## Daphnia magna Putative U5 small nuclear ribonucleoprotein 200 kDa helicase (APZ42_029594)

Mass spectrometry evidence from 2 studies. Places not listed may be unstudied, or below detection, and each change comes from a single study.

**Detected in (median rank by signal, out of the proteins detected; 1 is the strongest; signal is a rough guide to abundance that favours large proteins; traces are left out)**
  whole organism	rank 780 of 2300 (1 study)
  gut	rank 1400 of 5000 (1 study)
  whole body	rank 1400 of 4400 (1 study)